ATP-binding cassette sub-family C member 6 (ABCC6) in Homo sapiens [O95255]

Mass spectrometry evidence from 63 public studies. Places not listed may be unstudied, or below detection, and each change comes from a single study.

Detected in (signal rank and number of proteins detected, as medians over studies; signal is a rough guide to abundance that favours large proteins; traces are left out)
hepatocytes | no. 580 of 3500 (7 studies, 560 to 1500)
liver | no. 1400 of 4800 (18 studies, middle half 1200 to 1600)
liver spheroids | no. 1200 of 3700 (2 studies, 960 to 1500)
kidney tubulointerstitium | no. 1700 of 6800 (1 study)
exocrine pancreas parenchyma | no. 1600 of 5900 (1 study)
pancreatic stroma | no. 1600 of 5300 (1 study)
primary hepatocytes | no. 1600 of 5400 (2 studies)
hepatocyte spheroids | no. 1300 of 3200 (3 studies, 1000 to 1700)
kidney tubules | no. 1700 of 5000 (1 study)
thoracic aorta | no. 2600 of 6800 (1 study)
pancreas | no. 2400 of 5400 (2 studies, 1800 to 3000)
colon goblet cells | no. 2700 of 6800 (1 study)
kidney cortex | no. 2600 of 6200 (1 study)
metastatic pancreatic ductal adenocarcinoma tumor | no. 3000 of 7000 (1 study)
kidney | no. 2800 of 4500 (3 studies, 1700 to 3000)
NT2-D1 cells | no. 2900 of 4800 (1 study)
keratinocytes | no. 3300 of 4900 (1 study)
HepG2 cells | no. 4600 of 8200 (5 studies, 2900 to 5800)
jejunal enterocytes | no. 4000 of 6200 (1 study)
exocrine pancreas | no. 4200 of 6700 (1 study)
HUVEC | no. 4200 of 6500 (1 study)
D283 Med cells | no. 5900 of 9600 (1 study)
Huh7 cells | no. 7000 of 11000 (1 study)
1321N1 cells | no. 7400 of 11000 (1 study)

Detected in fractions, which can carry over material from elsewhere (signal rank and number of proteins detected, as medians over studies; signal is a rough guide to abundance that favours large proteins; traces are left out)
liver, low-speed pellet | no. 330 of 3600 (1 study)
liver, microsomes | no. 460 of 3800 (1 study)
amniotic fluid, extracellular vesicles | no. 980 of 3400 (1 study)

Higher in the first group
neoplastic parenchyma vs histologically healthy acinar parenchyma — microdissected parenchymal regions of pancreas from pancreatic ductal adenocarcinoma patients — 3.5× (n=9)
induced hepatocytes vs iPSCs, both control — induced hepatocytes differentiated from human iPSCs in culture vs human induced pluripotent stem cells — quantified only in iHep control (n=5)
day 7 of differentiation vs day 0 iPSCs — human Ff-I01 iPSCs differentiated into hepatocyte-like cells in 2D culture — 1.7× (n=3)
day 11 of differentiation vs day 0 iPSCs — human Ff-I01 iPSCs differentiated into hepatocyte-like cells in 2D culture — 6.3× (n=3)
day 13 of differentiation vs day 0 iPSCs — human Ff-I01 iPSCs differentiated into hepatocyte-like cells in 2D culture — 25× (n=3)
day 17 of differentiation vs day 0 iPSCs — human Ff-I01 iPSCs differentiated into hepatocyte-like cells in 2D culture — 44× (n=2)
day 21 of differentiation vs day 0 iPSCs — human Ff-I01 iPSCs differentiated into hepatocyte-like cells in 2D culture — 39× (n=3)
hepatocellular carcinoma vs intrahepatic cholangiocarcinoma on normal liver — fresh-frozen tumour tissue from patients with liver or bile duct cancers — 23× (n=6)
IFN-γ (48 h) vs no IFN-γ, both with PTP4A1 siRNA — human NCI-H1944 lung adenocarcinoma cells — 1.4× (n=3)

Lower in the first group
hepatocellular carcinoma tumor vs adjacent non-tumor tissue — liver tissue from patients with hepatocellular carcinoma — 2.7× (n=124)
hepatocellular carcinoma tumor vs matched adjacent non-tumor tissue — liver tissue of hepatocellular carcinoma patients — 5.4× (n=8)
lymphocyte-rich hepatocellular carcinoma vs adjacent normal tissue — formalin-fixed paraffin-embedded liver tissue from patients with hepatocellular carcinoma — 3.6× (n=13)
hepatocellular carcinoma tumor vs adjacent non-tumorous liver — immune cell-depleted cell pellets (tumor, hepatocyte and stromal cells) from liver tissue of patients with hepatocellular carcinoma — 1.6× (n=29)
severe alcohol-related hepatitis vs healthy liver — RIPA-soluble protein fraction of human liver tissue — 1.6× (n=11)
squamous cell carcinoma vs adenocarcinoma — early-stage non-small cell lung cancer tumours — 1.4× (n=32)
large cell carcinoma vs adenocarcinoma — early-stage non-small cell lung cancer tumours — 1.4× (n=22)
10 µM TBBPA vs DMSO (8 days) — in vitro differentiated human SGBS adipocytes — 6.6× (n=4)
10 µM TCBPA vs DMSO (8 days) — in vitro differentiated human SGBS adipocytes — 8× (n=4)

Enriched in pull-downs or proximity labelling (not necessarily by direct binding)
wild-type envelope pull-down vs control pull-down — anti-FLAG pull-downs from human Huh7 cells expressing FLAG-tagged dengue virus envelope protein — quantified only in Huh7 WT E (n=3)
E273T envelope pull-down vs control pull-down — anti-FLAG pull-downs from human Huh7 cells expressing FLAG-tagged dengue virus envelope protein — quantified only in Huh7 E273T (n=3)

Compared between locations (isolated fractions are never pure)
primary adipocytes vs stromal vascular fraction — Homo sapiens — 4× higher (n=7)
hepatic stellate cells vs hepatocytes — Homo sapiens — quantified only in Hepatocytes (n=3)